LOC100775641 (UDP-glucose 4,6-dehydratase), Glycine max [I1LVA7]

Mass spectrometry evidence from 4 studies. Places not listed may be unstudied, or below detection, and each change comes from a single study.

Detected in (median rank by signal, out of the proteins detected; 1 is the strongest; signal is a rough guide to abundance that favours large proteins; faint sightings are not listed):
* root	rank 330 of 5500 (1 study)
* leaf	rank 370 of 4500 (2 studies, 230 to 520)
* radicle	rank 1300 of 3100 (1 study)